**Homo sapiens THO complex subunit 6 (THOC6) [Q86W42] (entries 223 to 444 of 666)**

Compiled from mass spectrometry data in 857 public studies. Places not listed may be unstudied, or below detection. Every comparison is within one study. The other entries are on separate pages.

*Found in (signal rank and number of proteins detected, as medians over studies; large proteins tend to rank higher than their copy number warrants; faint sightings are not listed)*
• proximal tubular epithelial cells  #2500 of 6400 (1 study)
• head and neck squamous cell carcinoma tumor  #3000 of 9200 (1 study)
• bone marrow plasma cells  #2200 of 4900 (2 studies, 1800 to 2600)
• C1R cells  #1500 of 2200 (1 study)
• jejunal enteroids  #2600 of 6700 (1 study)
• cerebral organoids  #2600 of 6800 (5 studies, 2400 to 3300)
• BT-549 cells  #2600 of 7000 (3 studies, 2300 to 3000)
• RS4;11 cells  #2400 of 5800 (1 study)
• CD3+ T cells  #1800 of 3100 (1 study)
• neurons  #2400 of 5800 (1 study)
• iPSC-derived cardiomyocyte differentiation culture  #2100 of 4400 (1 study)
• pluripotent stem cells  #2400 of 5600 (1 study)
• PEER cells  #1900 of 3400 (1 study)
• JHOC-5 cells  #2600 of 6900 (2 studies, 2500 to 2800)
• JJN-3 cells  #2900 of 8400 (1 study)
• PeTa cells  #1900 of 3700 (1 study)
• ChiPS4 cells  #2000 of 3900 (1 study)
• OCI-AML2 cells  #2300 of 5200 (2 studies, 1900 to 2800)
• ALL-SIL cells  #1800 of 3300 (1 study)
• iPSC-derived cardiomyocytes  #2600 of 6400 (4 studies, 2000 to 3000)
• MDA-MB-468 cells  #2400 of 5400 (4 studies, 2000 to 2700)
• LPS141 cells  #2600 of 6600 (1 study)
• PC-3 cells  #2600 of 6400 (9 studies, middle half 2200 to 2900)
• HMC3 cells  #2900 of 8100 (2 studies, 1600 to 4200)
• VM-Cub-1 cells  #1600 of 2400 (1 study)
• SK-MEL-239 cells  #2200 of 4700 (1 study)
• SK-N-BE(2) cells (Homo sapiens with Human alphaherpesvirus 3)  #2400 of 5600 (1 study)
• adrenal gland  #2700 of 6900 (2 studies, 2100 to 3300)
• choroid plexus organoids  #2600 of 6300 (1 study)
• Mast97 cells  #3000 of 8700 (1 study)
• low-density neutrophils  #1900 of 3200 (1 study)
• H1299 cells  #2800 of 7300 (3 studies, 2200 to 4400)
• cervical squamous cell carcinoma cells  #2600 of 6300 (1 study)
• Huh7 xenograft tumor (Homo sapiens with Mus musculus)  #2200 of 4400 (1 study)
• A549 cells (Homo sapiens with Simian adenovirus Y25 with Severe acute respiratory syndrome coronavirus 2)  #2600 of 6400 (1 study)
• lung  #3300 of 9800 (2 studies, 2700 to 3800)
• neutrophils  #2300 of 5000 (1 study)
• SIG-M5 cells  #2500 of 5800 (1 study)
• iPSC-derived retinal pigment epithelium  #2900 of 7600 (1 study)
• jejunal enterocytes  #2600 of 6200 (1 study)
• OCI-AML5 cells  #2600 of 5900 (1 study)
• brain endothelial cells  #3100 of 8500 (1 study)
• HK-2 cells (Homo sapiens with Severe acute respiratory syndrome coronavirus 2)  #2200 of 4300 (1 study)
• pancreatic stellate cells  #2200 of 4200 (1 study)
• NB4 cells  #2400 of 4900 (2 studies, 2000 to 2700)
• Caco-2 cells  #2400 of 5200 (5 studies, 1400 to 2800)
• CuFi-5 cells  #2000 of 3700 (1 study)
• IGROV1 cells  #2400 of 5200 (1 study)
• osteosarcoma cells  #2800 of 7100 (1 study)
• U937 cells  #2500 of 5400 (6 studies, 1600 to 3100)
• CD4+CCR6+ T cells  #2400 of 5000 (1 study)
• UMRC-2 cells  #1700 of 2400 (1 study)
• HUVEC  #2900 of 7500 (4 studies, 2400 to 3400)
• A549-hACE2 cells  #2800 of 6700 (1 study)
• induced neurons  #2800 of 6700 (4 studies, 2000 to 4100)
• THP-1 cells (Homo sapiens with Semliki Forest virus)  #2400 of 4900 (1 study)
• A549-hACE2 cells (Homo sapiens with Severe acute respiratory syndrome coronavirus 2)  #2800 of 6700 (1 study)
• MOLT-16 cells  #2000 of 3400 (1 study)
• urothelial tumoroids  #2100 of 3800 (1 study)
• HPAF-II cells  #2400 of 4900 (1 study)
• MAST109 cells  #3200 of 8700 (1 study)
• SW1990 cells  #2900 of 7000 (1 study)
• NCI-H2030 cells  #2600 of 5600 (2 studies, 2500 to 2600)
• ML-2 cells  #2600 of 5800 (1 study)
• nasal mucosa  #2200 of 4000 (1 study)
• EBC-1 cells  #2900 of 7100 (1 study)
• differentiated neurons  #2000 of 3200 (1 study)
• NALM-6 cells  #3100 of 8100 (1 study)
• endothelial cells  #2300 of 4300 (1 study)
• A1847 cells  #2300 of 4400 (1 study)
• SD-1 cells  #2600 of 5700 (1 study)
• patient-derived tumoroids  #2800 of 6600 (1 study)
• IMR-90 cells  #3000 of 7500 (1 study)
• Burkitt lymphoma tumor  #2400 of 4900 (1 study)
• HFFF2 cells (Homo sapiens with Human betaherpesvirus 5)  #2900 of 6800 (1 study)
• CaOV3 cells  #2500 of 5000 (1 study)
• HCT116 cells  #2700 of 6000 (23 studies, middle half 2500 to 3500)
• LS1034 cells  #3100 of 7900 (1 study)
• prostate cancer organoids  #3000 of 7100 (1 study)
• brain organoids (Homo sapiens with Oropouche virus)  #2500 of 5200 (1 study)
• PL-21 cells  #2700 of 5700 (1 study)
• glioblastoma cells  #2800 of 6400 (5 studies, 1500 to 4100)
• SET-2 cells  #2700 of 5900 (1 study)
• skin fibroblasts  #2600 of 5700 (3 studies, 2300 to 3200)
• ARPE-19 cells  #3200 of 8300 (1 study)
• medulloblastoma  #3100 of 7700 (2 studies, 1700 to 4500)
• kidney  #2200 of 3900 (3 studies, 2000 to 3100)
• patient-derived glioblastoma cells  #2300 of 4100 (1 study)
• NCI-H1650 cells  #2000 of 3300 (1 study)
• T-ALL cells  #3100 of 7500 (1 study)
• KG-1 cells  #2800 of 6000 (1 study)
• urothelial tumor cells  #2200 of 3700 (1 study)
• SaOS-2 cells  #2600 of 5400 (2 studies, 1400 to 3800)
• LS174T cells  #2400 of 4700 (2 studies, 2300 to 2600)
• jejunal mucosa  #2900 of 6400 (1 study)
• SQ20B cells  #2000 of 3200 (1 study)
• low-grade serous ovarian cancer cells  #2100 of 3400 (1 study)
• induced regulatory T cells  #2100 of 3500 (1 study)
• dermal microvascular endothelial cells  #2900 of 6700 (2 studies)
• keratinocytes  #2300 of 4200 (1 study)
• KG-1a cells  #2800 of 6000 (1 study)
• amniotic fluid cells  #1900 of 2700 (1 study)
• NCI-H1568 cells  #3000 of 7200 (1 study)
• OCI-Ly1 cells  #3200 of 7900 (1 study)
• U-87 MG cells  #3200 of 7900 (2 studies, 2500 to 3800)
• Panc 10.05 cells  #2700 of 5500 (1 study)
• epithelial cells  #1900 of 2900 (1 study)
• SeAx cells  #2100 of 3500 (1 study)
• SKM-1 cells  #2800 of 6000 (1 study)
• U251 cells  #2900 of 6600 (2 studies, 2400 to 3500)
• NT2-D1 cells  #2500 of 4800 (1 study)
• AML cells  #2800 of 5800 (4 studies, 1500 to 3300)
• OMM2.3 cells  #2100 of 3300 (1 study)
• iPSC-derived neuronal cells  #3200 of 7600 (1 study)
• EOL-1 cells  #2800 of 5900 (1 study)
• cultured breast cell line  #3000 of 6900 (1 study)
• giant cell tumor of bone cells  #3000 of 7000 (1 study)
• DU145 cells  #2900 of 6200 (2 studies, 2300 to 3400)
• SK-N-BE(2)-C cells  #2500 of 4700 (1 study)
• SK-OV-3 cells  #2500 of 4800 (1 study)
• craniopharyngioma  #2200 of 3600 (1 study)
• 22Rv1 cells  #2800 of 6000 (5 studies, 1800 to 4100)
• iPSC-derived midbrain progenitor cells  #3000 of 6700 (1 study)
• lung tumor  #2700 of 5700 (4 studies, 2100 to 4300)
• CHLA-266 cells  #1900 of 2700 (1 study)
• HUVEC-CS cells  #2800 of 5900 (1 study)
• KCNR cells  #3400 of 8700 (1 study)
• RPE1 cells  #2600 of 5100 (2 studies, 1600 to 3600)
• SW48 cells  #2100 of 3400 (1 study)
• microglia  #3100 of 7200 (1 study)
• mesenchymal stem cells  #3100 of 7200 (2 studies, 2600 to 3700)
• tumor pericytes  #2800 of 5600 (1 study)
• monocyte-derived macrophages  #2800 of 5800 (4 studies, 1600 to 3800)
• aortic endothelial cells  #3400 of 8600 (1 study)
• MCF7 and T47D cells  #3200 of 7400 (1 study)
• NCI-H838 cells  #2100 of 3100 (1 study)
• SW480 and SW620 cells  #2200 of 3700 (1 study)
• AGS cells  #3000 of 6500 (2 studies, 2400 to 3600)
• pancreatic duct-like organoids  #2700 of 5200 (2 studies, 2200 to 3200)
• breast tumor  #2500 of 4600 (3 studies, 1600 to 4100)
• DKFZ-BT40 cells  #2800 of 5600 (1 study)
• MCF7-TR cells  #2100 of 3100 (1 study)
• OVCAR-8 cells  #3000 of 6300 (2 studies, 2700 to 3300)
• kidney endothelial cells  #3500 of 8500 (1 study)
• U1 cells (Homo sapiens with Human immunodeficiency virus 1)  #3000 of 6400 (1 study)
• BJ-5ta cells  #3000 of 6400 (1 study)
• SUM159PT cells  #2900 of 6000 (4 studies, 1800 to 4000)
• SK-MEL-2 cells  #3000 of 6600 (1 study)
• BT-20 cells  #2900 of 6000 (2 studies, 2100 to 3700)
• brain microvascular endothelial cells  #2700 of 5100 (4 studies, 2600 to 3800)
• QBI-293 cells  #3200 of 7000 (1 study)
• 451Lu cells  #2400 of 4000 (1 study)
• lung endothelial cells  #3500 of 8500 (1 study)
• MDA-MB-231 cells  #2700 of 5000 (24 studies, middle half 2300 to 3000)
• blood neutrophils  #2400 of 4100 (2 studies, 2100 to 2800)
• activated CD4+ T cells  #2200 of 3400 (1 study)
• SK-HEP-1 cells  #2300 of 3600 (1 study)
• hepatic progenitor cells  #2200 of 3400 (1 study)
• GP2d cells  #3000 of 6200 (1 study)
• ECRF24 cells  #2200 of 3300 (1 study)
• H9 embryonic stem cells  #2600 of 4600 (1 study)
• ES-2 cells  #2700 of 4800 (1 study)
• HFF-1 cells  #3300 of 7200 (2 studies, 3200 to 3400)
• ovarian tumor  #3300 of 7300 (3 studies, 2100 to 4400)
• granulosa cells  #2800 of 5200 (2 studies, 2500 to 3100)
• BT40 cells  #2600 of 4600 (1 study)
• iPSC-derived neurons  #3200 of 6900 (5 studies, 2000 to 4100)
• EGI-1 cells  #3000 of 5800 (1 study)
• mesangial cells  #3200 of 6800 (1 study)
• JSQ-3 cells  #2200 of 3300 (1 study)
• coronary artery endothelial cells  #2700 of 4800 (2 studies, 2100 to 3300)
• IMR-32 cells  #2200 of 3200 (1 study)
• Hep3B2.1-7 cells  #3200 of 6600 (1 study)
• hCMEC/D3 cells  #2900 of 5500 (2 studies, 2200 to 3700)
• DKFZ-BT66 cells  #3000 of 5700 (1 study)
• hTERT RPE-1 cells  #3500 of 7800 (2 studies, 2900 to 4100)
• liver endothelial cells  #3600 of 8400 (1 study)
• melanoma  #3400 of 7300 (3 studies, 2400 to 4400)
• MDA-MB-415 cells  #2500 of 4000 (1 study)
• OCI-AML3 cells  #2600 of 4300 (3 studies, 1600 to 2800)
• colon cancer cells  #3100 of 6100 (1 study)
• Mono-Mac-6 cells  #3100 of 6000 (1 study)
• T47D cells  #3200 of 6400 (2 studies, 3000 to 3300)
• diffuse intrinsic pontine glioma cells  #2500 of 3800 (1 study)
• bone marrow stromal stem cells  #2400 of 3700 (1 study)
• Caki-2 cells  #2300 of 3300 (1 study)
• cardiac endothelial cells  #3700 of 8400 (1 study)
• KM12 cells  #3000 of 5500 (2 studies, 2900 to 3000)
• mammary xenograft tumor (Homo sapiens with Mus musculus)  #3600 of 8100 (1 study)
• Caco-2 cells (Homo sapiens with Severe acute respiratory syndrome coronavirus 2)  #2900 of 5100 (4 studies, 2400 to 3600)
• Ishikawa cells  #2900 of 5400 (2 studies, 2700 to 3200)
• foreskin fibroblasts  #3800 of 9000 (1 study)
• iPSC-derived dopaminergic neurons  #3800 of 8800 (1 study)
• iPSC-derived neural cells  #3700 of 8300 (1 study)
• KM12SM cells  #3300 of 6700 (1 study)
• SNU-C5 cells (Homo sapiens with Escherichia coli)  #3900 of 9100 (1 study)
• pluripotent stem cell-derived neurons  #2600 of 4100 (1 study)
• GSC456 glioblastoma stem cells  #3400 of 7000 (1 study)
• cortical organoids  #3000 of 5400 (2 studies, 2200 to 3800)
• epidermis of skin equivalent  #2500 of 3700 (1 study)
• MM.1S cells  #3100 of 5600 (8 studies, middle half 2700 to 3200)
• cancer-associated fibroblasts  #3400 of 6700 (2 studies, 2800 to 3900)
• trophoblast stem cells  #3000 of 5200 (2 studies, 2900 to 3000)
• peripheral blood mononuclear cells  #3200 of 6100 (4 studies, 1400 to 3700)
• 1BR3-hTERT cells  #3500 of 7400 (1 study)
• HCCLM3 cells  #3100 of 5800 (1 study)
• endothelial colony forming cells  #3800 of 8300 (1 study)
• KURAMOCHI cells  #3000 of 5100 (1 study)
• hepatocytes  #3000 of 5200 (1 study)
• OVSAHO cells  #2900 of 5000 (1 study)
• K029A cells  #3400 of 6600 (1 study)
• iPSC-derived astrocytes  #3500 of 6900 (3 studies, 3400 to 4000)
• pancreas  #3300 of 6200 (1 study)
• tumor  #3300 of 6200 (1 study)
• VL-17A cells  #3300 of 6100 (1 study)
• skin  #2900 of 4700 (1 study)
• organotypic epidermis  #3400 of 6700 (1 study)
• blood outgrowth endothelial cells  #3800 of 8300 (1 study)
• MRC-5 cells (Homo sapiens with Simian adenovirus Y25 with Severe acute respiratory syndrome coronavirus 2)  #3200 of 5900 (1 study)
• HEK293A cells  #2800 of 4400 (1 study)
• MM6 cells  #3300 of 5900 (1 study)
• dermal fibroblasts  #3300 of 6200 (4 studies, 2500 to 3600)